## SLC39A5 Zinc transporter ZIP5 in Homo sapiens [Q6ZMH5]

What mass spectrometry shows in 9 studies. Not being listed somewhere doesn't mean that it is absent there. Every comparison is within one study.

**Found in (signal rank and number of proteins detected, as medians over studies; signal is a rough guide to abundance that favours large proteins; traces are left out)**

  pancreatic stellate cells: #210 of 4200 (1 study)
  pancreatic duct-like organoids: #2600 of 3900 (1 study)
  intestinal organoid monolayers (Homo sapiens with microbial community): #3500 of 6300 (1 study)
  liver: #3200 of 4900 (1 study)
  Caco-2 cells: #3400 of 5200 (1 study)
  colon organoids: #4400 of 6800 (1 study)
  colon goblet cells: #4500 of 6800 (1 study)

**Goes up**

  10 mM FAC vs untreated — human Huh7 hepatoma cells — 1.5x (n=4)
  day 9 of differentiation vs day 0 iPSCs — human Ff-I01 iPSCs differentiated into hepatocyte-like cells in 2D culture — 5.5x (n=3)
  day 11 of differentiation vs day 0 iPSCs — human Ff-I01 iPSCs differentiated into hepatocyte-like cells in 2D culture — 62x (n=3)
  day 13 of differentiation vs day 0 iPSCs — human Ff-I01 iPSCs differentiated into hepatocyte-like cells in 2D culture — 240x (n=3)
  day 21 of differentiation vs day 0 iPSCs — human Ff-I01 iPSCs differentiated into hepatocyte-like cells in 2D culture — 25x (n=3)

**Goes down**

  colorectal cancer vs adenoma — colorectal carcinoma tissue vs colorectal adenoma tissue — 2.2x (n=30)
  100 mM ethanol for 48 h vs untreated — human VL-17A cells (HepG2 derivative overexpressing alcohol dehydrogenase and CYP2E1) — 1.8x (n=5)